Mus musculus Ldlr Low-density lipoprotein receptor [P35951]

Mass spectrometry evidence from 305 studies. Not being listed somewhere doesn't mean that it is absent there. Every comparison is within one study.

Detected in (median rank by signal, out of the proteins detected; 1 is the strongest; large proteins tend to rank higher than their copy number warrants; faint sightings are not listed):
- pulmonary artery smooth muscle cells — #250 of 2200 (1 study)
- colon epithelium (Mus musculus with Citrobacter rodentium) — #680 of 6300 (1 study)
- tenocytes — #700 of 6200 (1 study)
- pancreatic cancer organoids — #640 of 5100 (1 study)
- ML-1 cells — #950 of 7000 (1 study)
- spinal cord neural stem cells — #880 of 5400 (1 study)
- lung fibroblasts — #1000 of 7100 (1 study)
- pancreatic cancer cells — #1100 of 7100 (1 study)
- KP-1 cells — #880 of 3600 (1 study)
- cerebrospinal fluid — #690 of 1900 (4 studies, 460 to 1000)
- Y1 cells — #940 of 3400 (1 study)
- blood plasma — #850 of 2400 (1 study)
- KPK cells — #1100 of 3700 (1 study)
- bronchoalveolar lavage fluid — #570 of 1100 (1 study)
- colon epithelial cells — #1400 of 5800 (4 studies, 1000 to 2000)
- hepatocytes — #1400 of 5300 (4 studies, 810 to 2200)
- MEF cells — #1400 of 5100 (1 study)
- mast cells — #1700 of 6600 (1 study)
- lung adenocarcinoma cells — #1600 of 5500 (1 study)
- cortex — #1700 of 6700 (1 study)
- CLU177 cells — #1400 of 4100 (1 study)
- large intestine — #1900 of 7300 (1 study)
- RIL-175 cells — #980 of 1900 (1 study)
- iKras PDAC cells — #1700 of 5100 (1 study)
- dorsal root ganglion — #2100 of 7900 (3 studies, 1500 to 3000)
- granulosa cells — #1400 of 3200 (1 study)
- MPC3 cells — #1200 of 2500 (1 study)
- Neuro-2a cells — #2100 of 6900 (3 studies, 1200 to 4900)
- kidney medullary cells — #1600 of 4200 (1 study)
- colon — #2400 of 8800 (3 studies, 2200 to 3700)
- pancreatic islets — #2200 of 7200 (4 studies, 2000 to 3000)
- embryonic fibroblasts — #2100 of 6400 (19 studies, middle half 1600 to 2700)
- neural stem cells — #2100 of 6000 (2 studies, 710 to 3500)
- GT1-7 cells — #1700 of 3700 (1 study)
- T cells — #2300 of 7400 (1 study)
- primary hepatocytes — #1900 of 4900 (2 studies, 1700 to 2100)
- spinal cord stem cell cultures — #2400 of 7700 (1 study)
- intestine — #2400 of 7600 (3 studies, 2100 to 2600)
- gastric epithelial cells — #1800 of 4400 (1 study)
- intestinal epithelial cells — #2400 of 7300 (1 study)
- stomach — #2500 of 7700 (3 studies, 1900 to 5100)
- cytotoxic T cells — #2300 of 6600 (5 studies, 1900 to 2600)
- small intestine epithelium — #1800 of 4200 (2 studies, 1600 to 2100)
- renal proximal tubule cells — #1300 of 2000 (1 study)
- small cell lung cancer cells — #2200 of 5700 (1 study)
- AML12 cells — #2000 of 4100 (3 studies, 1400 to 2400)
- Th2 cells — #2600 of 7200 (2 studies, 1900 to 3300)
- primary myoblasts — #2200 of 5000 (2 studies, 1300 to 3100)
- intestinal crypts — #1900 of 3800 (2 studies, 1100 to 2700)
- hepatoma cells — #2900 of 8600 (1 study)
- liver — #2300 of 5200 (62 studies, middle half 1900 to 2900)
- J774A.1 cells — #2400 of 5900 (1 study)
- C2C12 myotubes — #2200 of 4700 (2 studies, 1600 to 2800)
- LLC cells — #2500 of 5500 (1 study)
- jejunum — #2500 of 5400 (3 studies, 1700 to 3200)
- Hepa 1-6 cells — #2700 of 6100 (2 studies, 1500 to 3900)
- reprogrammed hepatocytes — #2200 of 3800 (1 study)
- pericytes — #2500 of 5000 (1 study)
- alveolar macrophages — #2200 of 4000 (1 study)
- cancer-associated fibroblasts — #2600 of 5500 (1 study)
- small intestine — #2800 of 6000 (2 studies, 2600 to 2900)
- NIH-3T3 cells — #2700 of 5700 (5 studies, 1500 to 3500)
- Ba/F3 cells — #2700 of 5700 (1 study)
- BMA3.1A7 cells — #2700 of 5500 (1 study)
- E0771 cells — #2900 of 6000 (1 study)
- immortalized bone marrow-derived macrophages — #2600 of 4800 (2 studies, 2300 to 2900)
- MIN6 cells — #3400 of 8300 (1 study)
- intestinal organoids — #2600 of 4600 (3 studies, 830 to 3100)
- head — #2900 of 5800 (1 study)
- neocortex — #2700 of 5100 (1 study)
- podocytes — #3300 of 7400 (1 study)
- MH22a cells — #3100 of 6300 (1 study)
- activated CD4+ T cells — #2700 of 4600 (2 studies, 2600 to 2700)
- embryonic stem cells — #3100 of 6100 (13 studies, middle half 2800 to 3900)
- B16-F10 cells — #3400 of 7400 (1 study)
- bone marrow-derived macrophages — #3200 of 6300 (5 studies, 2900 to 5200)
- embryo head — #3500 of 7400 (1 study)
- immortalized macrophages — #2800 of 4900 (1 study)
- retinal progenitor cells — #2800 of 4700 (1 study)
- ovary — #3100 of 5900 (1 study)
- CD8+ T cells — #3400 of 6700 (9 studies, middle half 2200 to 3800)
- blastocyst — #3000 of 5200 (2 studies, 2400 to 3700)
- induced regulatory T cells — #2600 of 3800 (1 study)
- paw skin — #3500 of 6900 (2 studies, 3500 to 3600)
- neuroblastoma tumor — #3900 of 8200 (2 studies, 3400 to 4400)
- lung — #3500 of 6600 (7 studies, 2300 to 5800)
- mini-oocytes — #3400 of 6000 (1 study)
- sciatic nerve — #3600 of 6700 (4 studies, 1600 to 4500)
- macrophages — #3200 of 5500 (2 studies, 2800 to 3600)
- colon (Mus musculus with Citrobacter rodentium) — #3000 of 4700 (1 study)
- mIMCD3 cells — #3300 of 5400 (1 study)
- hippocampus — #3900 of 7600 (2 studies, 2000 to 5800)
- activated B cells — #4000 of 7800 (2 studies, 3100 to 4800)
- pancreas — #4000 of 7900 (1 study)
- gastruloids — #3300 of 5000 (1 study)
- brown adipose tissue — #4000 of 7000 (2 studies, 3600 to 4400)
- Hoxb8 progenitor cells — #3300 of 4800 (1 study)
- gonadal adipose tissue — #3900 of 6400 (1 study)
- thoracic aorta — #4300 of 7900 (1 study)
- LM3 cells — #3800 of 5800 (1 study)
- NSC-34 cells — #4000 of 6300 (1 study)
- N9 microglia — #4100 of 6300 (1 study)
- subcutaneous adipose tissue — #4800 of 8700 (1 study)
- bEnd.3 cells — #3800 of 5600 (1 study)
- hematopoietic progenitor cells — #4200 of 6600 (1 study)
- RAW264.7 cells — #4100 of 6200 (1 study)
- fibroblasts — #4700 of 7900 (1 study)
- anterior presomitic mesoderm — #4700 of 7800 (1 study)
- visceral adipose tissue — #5000 of 8700 (1 study)
- pluripotent stem cells — #4500 of 7000 (1 study)
- gonadal white adipocytes — #4800 of 7600 (1 study)
- subcutaneous white adipose tissue — #4600 of 7100 (2 studies, 4100 to 5100)
- B cells — #4800 of 7500 (1 study)
- somites — #4800 of 7500 (1 study)
- hippocampal neurons — #5000 of 8000 (1 study)
- cerebral cortex — #5200 of 8600 (1 study)
- posterior presomitic mesoderm — #4900 of 7800 (1 study)
- thalamus — #5400 of 8800 (1 study)
- kidney glomerulus — #5600 of 8800 (1 study)
- spinal cord macrophages — #5500 of 8400 (1 study)
- brain — #6000 of 9900 (1 study)
- cortical neurons — #5400 of 7700 (2 studies, 4800 to 5900)
- primary neurons — #5900 of 9200 (1 study)
- IMG microglial cells — #5600 of 8100 (1 study)
- BV-2 cells — #5600 of 8100 (1 study)
- kidney — #6800 of 11000 (1 study)

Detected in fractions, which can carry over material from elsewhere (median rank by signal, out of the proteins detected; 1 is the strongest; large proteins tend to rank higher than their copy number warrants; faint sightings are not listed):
- pancreatic cancer cells, cell surface — #21 of 590 (1 study)
- embryonic stem cells, cell surface — #32 of 1000 (1 study)
- lung, extracellular vesicles — #72 of 3600 (1 study)
- B16-F1R2 cells, extracellular vesicles — #75 of 1500 (1 study)
- B16-F10 cells, extracellular vesicles — #82 of 1400 (2 studies, 64 to 99)
- M1 myeloid leukemia cells, cell surface — #65 of 800 (1 study)
- brain endothelial cells, culture medium — #110 of 2000 (1 study)
- B16-F1 cells, extracellular vesicles — #96 of 1500 (1 study)
- embryonic fibroblasts, cell surface — #61 of 570 (1 study)
- pancreatic cancer cells, culture medium — #150 of 2800 (1 study)
- MC38 cells, culture medium — #120 of 1800 (1 study)
- prostate organoids, culture medium — #60 of 310 (1 study)
- 8661 pancreatic cancer cells, culture medium — #200 of 2600 (1 study)
- E0771 LM2 cells, plasma membrane — #240 of 3300 (1 study)
- blood serum, chylomicrons — #76 of 320 (1 study)
- small intestinal epithelial cells, membranes — #350 of 6400 (1 study)
- GT1-7 cells, light organelle pellet — #300 of 3500 (1 study)
- COPI vesicles — #130 of 560 (1 study)
- 9091 pancreatic cancer cells, culture medium — #330 of 2700 (1 study)
- blood serum, VLDL — #200 of 960 (1 study)
- cytotoxic T cells, extracellular vesicles — #270 of 1500 (1 study)
- placenta, extracellular vesicles — #250 of 1200 (1 study)
- mesothelial cells, membranes — #580 of 6000 (1 study)
- dermal microvascular endothelial cells, extracellular vesicles — #430 of 3300 (1 study)
- iKras PDAC cells, RNA-bound proteins (OOPS interface) — #360 of 2200 (1 study)
- bone marrow, membranes — #760 of 8500 (1 study)
- hepatic stellate cells, membranes — #630 of 3900 (1 study)
- intestinal organoids, mitochondria — #580 of 2700 (1 study)
- GT1-7 cells, mitochondria — #680 of 3400 (1 study)
- T-cell blasts, exosomes — #700 of 3500 (1 study)
- SCLC cells, extracellular vesicles — #570 of 2300 (1 study)
- cancer-associated fibroblasts, culture medium — #770 of 3400 (1 study)
- T-cell blasts, T-cell immunological synaptosomes — #820 of 3300 (1 study)
- RAW264.7 cells, phagosomes — #760 of 2800 (1 study)

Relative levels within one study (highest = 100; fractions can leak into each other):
- liver 100, kidney 40, brain 37
- stomach 100, large intestine 94, liver 86, gonadal adipose tissue 77, down to brain 24
- dorsal root ganglion 100, paw skin 70, dorsal spinal cord 63, sciatic nerve 47
- fractions of 4T1 cells: motile vesicles 100, blebbisomes 41, 2800 g pellet 35, small extracellular vesicles 18, down to large extracellular vesicles 14

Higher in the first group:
- LPS + IL-4 stimulation vs naive [primary B cells from mouse lymph nodes, activated in culture]: quantified only in LPS + IL-4 (n=3)
- activated vs naive [primary B cells from mouse lymph nodes]: quantified only in Activated control (n=3)
- LPS and IL-4 (24 h) vs naive [CD19+ B cells sorted from lymph nodes of adult C57BL/6 mice]: quantified only in LPS + IL-4 (n=3)
- anti-CD40 + IL-4 (40 h) vs naive [B cells purified from lymph nodes of adult C57BL/6 mice]: quantified only in CD40 + IL-4 (n=3)
- anti-IgM (40 h) vs naive [B cells purified from lymph nodes of adult C57BL/6 mice]: quantified only in IgM (n=3)
- anti-IgM + anti-CD40 (40 h) vs naive [B cells purified from lymph nodes of adult C57BL/6 mice]: quantified only in IgM + CD40 (n=3)
- anti-IgM + anti-CD40 + IL-4 (40 h) vs naive [B cells purified from lymph nodes of adult C57BL/6 mice]: quantified only in IgM + CD40 + IL-4 (n=3)
- anti-IgM + IL-4 (40 h) vs naive [B cells purified from lymph nodes of adult C57BL/6 mice]: quantified only in IgM + IL-4 (n=3)
- Apoa5 knockout vs wild type [VLDL isolated by ultracentrifugation from pooled blood plasma of fasted C57BL/6 mice]: 5.6× (n=4)
- methyl beta-cyclodextrin (6 h) vs vehicle [membrane fraction of bone marrow cells from INR leukemic mice cultured ex vivo]: 1.5× (n=3)
- methyl beta-cyclodextrin (24 h) vs vehicle [membrane fraction of bone marrow cells from INR leukemic mice cultured ex vivo]: 1.9× (n=3)
- insulin (10 nM, 6 h) vs untreated [conditioned serum-free medium of differentiated C2C12 myotubes]: 2.4× (n=5)
- CD3/CD28 activation for 48 h vs non-stimulated, empty vector [primary CD4+ T cells from mice transduced with an empty vector]: 1.8× (n=4)
- CD3/CD28 stimulation for 48 h vs not stimulated, Foxk1 knockout [CD8+ T cells from wild-type mice]: quantified only in KO 48 h (n=4)
- wild-type C. rodentium-attached cells (6 dpi) vs uninfected [EpCAM+ colonic epithelial cells sorted from distal colon of C57BL/6 mice]: 3.3× (n=3)
- CRM12 C. rodentium-attached cells (6 dpi) vs uninfected [EpCAM+ colonic epithelial cells sorted from distal colon of C57BL/6 mice]: 2.8× (n=3)
- Hpb infection (day 14) vs naive, in mast cell ST2 cKO mice [duodenum of adult MCPT5Cre x ST2f/f mast cell ST2 conditional knockout mice]: 1.8× (n=4)
- Dmxl1 and Dmxl2 double knockout vs control sgRNA [conditioned Opti-MEM medium (secretome) of doxycycline-induced Cas9 mouse embryonic fibroblasts]: 5.5× (n=5)
- serum/LIF steady state vs 2iL ground state [mouse E14Tg2a embryonic stem cells]: 1.9× (n=3)
- epiblast-like stem cells (72 h) vs 2iL ground state [mouse E14Tg2a embryonic stem cells]: 2.1× (n=3)
- 2iL to serum/LIF for 7 days vs 2iL [mouse E14Tg2a embryonic stem cells]: 1.8× (n=3)
- 48 h vs 0 h [mouse embryonic stem cell-derived gastruloids]: 1.9× (n=3)
- 72 h vs 0 h [mouse embryonic stem cell-derived gastruloids]: 1.6× (n=3)
- 96 h vs 0 h [mouse embryonic stem cell-derived gastruloids]: 1.6× (n=3)
- 120 h vs 0 h [mouse embryonic stem cell-derived gastruloids]: 1.6× (n=3)
- 6-AN/Cys@ZIF-8 (24 h) vs untreated [mouse Hepa1-6 hepatoma cells]: 1.7× (n=4)
- Kras G12D induction (doxycycline 24 h) vs uninduced [RNA-crosslinked protein interface fraction (OOPS) of mouse iKras pancreatic ductal adenocarcinoma cells]: 1.6× (n=6)
- LPS (6 h) vs untreated [immortalised bone marrow-derived macrophages (iBMDM) from mice, control sgRNA]: 1.7× (n=4)
- LPS (12 h) vs untreated [immortalised bone marrow-derived macrophages (iBMDM) from mice, control sgRNA]: 1.8× (n=4)
- LPS (6 h) vs untreated [immortalized mouse macrophages (wild type)]: 1.7× (n=3)
- LPS (6 h) vs untreated, in MARCKS knockout cells [immortalized mouse macrophages with CRISPR MARCKS knockout]: 1.6× (n=3)
- wild-type Citrobacter rodentium infection vs uninfected [intestinal epithelial cells isolated from the colon of mice]: 1.9× (n=2)
- differentiated enterocyte-like state (Wnt inhibition with IWP-2) vs crypt-like state (Wnt stimulation with CHIR99021) [mini-gut organoids grown from mouse Lgr5+ intestinal stem cells in Matrigel]: 2.2× (n=3)
- differentiated (Wnt inhibition, IWP-2) vs crypt-like (Wnt stimulation, CHIR99021) [mini-gut organoids grown in Matrigel from mouse Lgr5+ intestinal stem cells]: 2.2× (n=3)
- 4-OHT-induced Cdk8 deletion (Cdk8/19 knockout) vs ethanol vehicle [small intestinal organoids from VillinCreER T2 Cdk8 flox/flox Cdk19 knockout mice]: 1.7× (n=3)
- Coxiella burnetii infection vs uninfected [extracellular vesicles from J774 mouse macrophage cultures]: 2.5×
- ischemia-reperfusion injury vs sham, both on methionine-deprived diet [kidney of male mice]: 2× (n=3)
- anti-THSD7A IgG vs control IgG, in wild-type mice [isolated glomeruli of mice]: 2.3× (n=7)
- Slc6a6 (TauT) knockout vs wild type [Lin-negative leukemia stem cells sorted from spleens of leukemic mice]: 1.8× (n=5)
- lanifibranor (30 mg/kg, 21 days) vs vehicle [liver of female Lal-/- (lysosomal acid lipase-deficient) mice]: 2.6× (n=4)
- cold (5 °C) vs thermoneutral (30 °C), 3 weeks [liver of male C57BL/6J mice]: 1.7× (n=8)
- 450 mOsm/l medium vs 350 mOsm/l control, both at 37 °C [quiescent primary lung fibroblasts from mice, grown to confluence in culture]: 1.7× (n=2)
- osmotic stress (sucrose 450 mosm/L, 24 h) vs control medium, both mock transfected [mouse embryonic fibroblast (MEF) cells]: 2× (n=5)
- osmotic stress (sucrose 450 mosm/L, 24 h) vs control medium, both Bpgm knockdown [mouse embryonic fibroblast (MEF) cells]: 2× (n=5)
- 4F mini-oocytes (day 21) vs in vivo fully grown oocytes [oocyte-like cells (mini-oocytes) induced in culture from mouse embryonic stem cells vs fully grown oocytes collected from ovaries of mice]: 1.8× (n=3)
- 8F mini-oocytes (day 21) vs in vivo fully grown oocytes [oocyte-like cells (mini-oocytes) induced in culture from mouse embryonic stem cells vs fully grown oocytes collected from ovaries of mice]: 3.1× (n=3)
- CpG vs mock [MutuDC dendritic cell line from mouse]: 1.6× (n=3)
- bafilomycin A1 vs mock [MutuDC dendritic cell line from mouse]: 13× (n=3)
- iRhom1 knockout vs wild type [secretome of primary mouse neurons in culture]: 2.2× (n=6)
- DMXAA (4 h) vs DMSO [serum-free conditioned medium of mouse RAW264.7 macrophage cells]: 3.4× (n=3)
- IFN-γ and LPS (24 h) vs untreated [mouse RAW264.7 macrophage cell line]: 2.5× (n=3, technical repeats)
- IFN-γ activation vs resting [phagosomes isolated from RAW264.7 mouse macrophages]: 2.5× (n=3)
- fluvastatin pre-treatment vs none, both LPS + IL-4 in normal medium [splenic B cells from adult C57BL/6J mice]: 2.5× (n=4)
- fluvastatin pre-treatment vs none, both LPS + IL-4 in cholesterol-free medium [splenic B cells from adult C57BL/6J mice]: 1.6× (n=4)
- cholesterol-free vs normal medium, both LPS + IL-4 [splenic B cells from adult C57BL/6J mice]: 2.9× (n=4)
- IL-1β and IL-23 (psoriatic) vs IL-7 alone (homeostatic) [in vitro-expanded IL-17-producing γδ T cells from mouse lymph nodes]: 1.5× (n=12)

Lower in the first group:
- trametinib plus nintedanib (3 days) vs untreated [secreted proteins in concentrated culture supernatant of mouse 9091 pancreatic cancer cells]: 4.7× (n=3)
- trametinib plus nintedanib (7 days) vs untreated [secreted proteins in concentrated culture supernatant of mouse 9091 pancreatic cancer cells]: 9.3× (n=3)
- Eif4a1 knockout vs wild type [splenic B cells from Cd23-cre mice activated for 24 h on CD40L-expressing feeder cells with IL-4]: 2.7× (n=3)
- FOXO inhibitor vs none, both with L-carnitine under mTOR inhibitor for 5 days [single pre-implantation mouse embryos]: 1.6× (n=5)
- Compound 27 Elovl1 inhibitor (7 days) vs vehicle [membrane fraction of bone marrow cells from INR leukemic mice co-cultured with bone marrow endothelial cells]: 3× (n=3)
- Zbed6 knockout vs wild type [C2C12 mouse myoblast cells]: 2×
- PD184352 (2 uM) vs no inhibitor, both GP33-stimulated for 24 h [CD8 T cells sorted from lymph nodes of P14 TCR-transgenic mice after in vitro peptide stimulation]: 1.9× (n=3)
- Beng50 vs untreated, wild-type cells [cultured mouse cells with wild-type ZNG1]: 1.6× (n=4)
- ZNG1 mutant vs wild type, both with Beng50 [cultured mouse cells with mutant ZNG1 vs cultured mouse cells with wild-type ZNG1]: 3.1× (n=4)
- Usp30 knockout vs wild type, IL-2 maintained [in vitro activated cytotoxic T lymphocytes from mouse, maintained in IL-2]: 2.1× (n=4)
- Usp30 knockout vs wild type, both restimulated with anti-CD3 for 4.5 h [in vitro activated cytotoxic T lymphocytes from mouse, maintained in IL-2]: 1.5× (n=4)
- cycloheximide vs none, during 4.5 h anti-CD3 restimulation, wild type [in vitro activated cytotoxic T lymphocytes from mouse, maintained in IL-2]: 1.9× (n=4)
- oxaliplatin (50 uM, 48 h) vs vehicle [cultured dorsal root ganglion explants of adult wild-type mice]: 1.8× (n=4)
- CLPP siRNA vs non-targeting control siRNA [mouse embryonic fibroblasts]: 1.7× (n=4)
- 1.5 mM IMT (48 h) vs untreated control [mouse embryonic fibroblasts]: 3× (n=4)
- CHIR99021 only (PD0325901 withdrawn) for 3 days vs 2iL [mouse E14Tg2a embryonic stem cells]: 1.8× (n=3)
- Ctu1 knockout vs control, both with 50 nM rapamycin [mouse EPP2 pancreatic cancer cells with doxycycline-induced Cas9]: 1.7× (n=5)
- Elp3 knockout vs control, both with 50 nM rapamycin [mouse EPP2 pancreatic cancer cells with doxycycline-induced Cas9]: 1.5× (n=5)
- 50 nM rapamycin (40 h) vs DMSO in Ctu1 knockout cells [mouse EPP2 pancreatic cancer cells with doxycycline-induced Cas9]: 1.7× (n=5)
- 50 nM rapamycin (40 h) vs DMSO in Elp3 knockout cells [mouse EPP2 pancreatic cancer cells with doxycycline-induced Cas9]: 1.7× (n=5)
- Pam3CSK4 (100 ng/mL, 6 h) vs untreated [immortalized bone-marrow-derived macrophages from mice]: 2.9× (n=3)
- Foxn1 overexpression vs GFP control, both in normoxia [cultured mouse keratinocytes co-cultured with dermal fibroblasts]: 2.3×
- Apc/Smad4 intestinal cancer cachexia vs wild-type littermates, females [liver of C57BL/6N-background mice]: 1.4× (n=2)
- hepatocyte-specific Atg7 knockout vs control [cytoplasmic fraction of livers from 3-month-old C57BL/6 mice]: 2.2×
- C26 tumour-bearing cachexia vs PBS control, both vehicle-treated [liver of adult male CD2F1 mice]: 1.7× (n=4)
- tirapazamine-resistant subline (kept in 5 µM tirapazamine) vs parental line [mouse MH22a hepatoma cells]: 1.6× (n=3)
- EVs from cytokine-treated cells vs EVs from untreated cells [small extracellular vesicles secreted by mouse MIN6 beta cells]: quantified only in control EVs (n=3)
- cycloheximide vs control [mouse NIH/3T3 fibroblasts]: quantified only in Control (n=4)
- BB94 vs DMSO [conditioned medium of cultured pancreatic cancer cells derived from KPCP mouse tumors]: 5.2× (n=3)
- 24 h 2D culture of primary hepatocytes vs whole liver [primary hepatocytes isolated from liver of adult male C57BL/6NTac mice and 2D-cultured vs liver of adult male C57BL/6NTac mice]: 2.7× (n=8)
- Psmb7 knockout vs ROSA control knockout, untreated [RAW264.7-Dox-Cas9 mouse macrophage cells with Cas9 induced by doxycycline]: 1.5× (n=3)
- Psmb7 knockout vs ROSA control knockout, both stimulated with LPS [RAW264.7-Dox-Cas9 mouse macrophage cells with Cas9 induced by doxycycline]: 1.7× (n=3)
- 14-week-old vs 4-week-old females [sciatic nerve of C57BL/6J mice]: 1.6× (n=3)
- cligosiban vs vehicle gel, both with imiquimod [back skin of adult mice]: 1.7× (n=6)
- anti-IL-17RA antibody vs vehicle gel, both with imiquimod [back skin of adult mice]: 1.8× (n=6)
- retinoic acid (36 h) vs untreated [in vitro cultured undifferentiated spermatogonia from mouse testis]: 2.1× (n=3)

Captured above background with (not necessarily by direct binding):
- anti-IgLON5 antibody-induced IgLON5 cluster proximity labeling vs control IgG labeling [primary hippocampal neurons from wild-type neonatal mice cultured to DIV12, biotinylated by antibody-guided proximity labeling]: 4.2× (n=4)
- LysoTag (L+) lysosome IP vs control (L-) IP [lysosome immunoprecipitates from liver of adult mice]: 34× (n=3)

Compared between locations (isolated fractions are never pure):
- MoVes vs small EVs [extracellular vesicles from mouse 4T1 breast cancer cells]: 6.2× higher (n=3)
- MoVes vs large EVs [extracellular vesicles from mouse 4T1 breast cancer cells]: 6.1× higher (n=3)
- dorsal spinal cord vs dorsal root ganglia [Mus musculus]: 1.6× lower (n=6)
- cranial vs spinal motor neurons, both untreated at 0 h [Mus musculus]: 2.3× higher (n=2)
- kidney vs liver, ZT4 [Mus musculus nuclear extract]: 4.1× lower (n=3)
- kidney vs liver, ZT7 [Mus musculus nuclear extract]: 4.9× lower (n=3)
- kidney vs liver, ZT10 [Mus musculus nuclear extract]: quantified only in Liver ZT10 (n=3)
- liver vs brain [Mus musculus]: 3.7× higher (n=2)
- liver vs brain [Mus musculus]: 2.7× higher (n=2)
- lung vs liver, ZT10 [Mus musculus nuclear extract]: 2× lower (n=3)
- nucleus vs cytosol [mouse neural stem cells]: 1.7× higher (n=4)
- TIS vs parental cell lysate [Mus musculus T-cell blasts]: 8.6× higher (n=3)
- exosomes vs parental cell lysate [Mus musculus T-cell blasts]: 15× higher (n=3)
- TIS vs parental cell lysate [Mus musculus T-cell blasts]: 34× higher (n=3)
- exosomes vs parental cell lysate [Mus musculus T-cell blasts]: 36× higher (n=3)

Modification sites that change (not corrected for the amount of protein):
- S843 phosphorylation (P35951): 450 mOsm/l medium vs 350 mOsm/l control, both at 37 °C [quiescent primary lung fibroblasts from mice, grown to confluence in culture]: 1.7× higher (n=2)
- T67 O-GalNAc glycosylation (P35951): Galnt3 knockout vs wild type [submandibular gland of six-month-old female mice]: 1.3× lower (n=2)
- T67 O-GalNAc glycosylation (P35951): Galnt3 knockout vs wild type [submandibular gland of six-month-old male mice]: 1.6× higher (n=2)
- T721 O-GalNAc glycosylation (P35951): Galnt3 knockout vs wild type [submandibular gland of six-month-old male mice]: 2.4× higher (n=2)
- T725 O-GalNAc glycosylation (P35951): Galnt3 knockout vs wild type [submandibular gland of six-month-old female mice]: 120× lower (n=2)
- T725 O-GalNAc glycosylation (P35951): Galnt3 knockout vs wild type [submandibular gland of six-month-old male mice]: 150× lower (n=2)
- Y847 phosphotyrosine (P35951): Fgfr2 lacking exon 18 vs full-length Fgfr2 [mouse NMuMG mammary epithelial cells stably expressing the indicated construct]: 1.8× higher (n=3)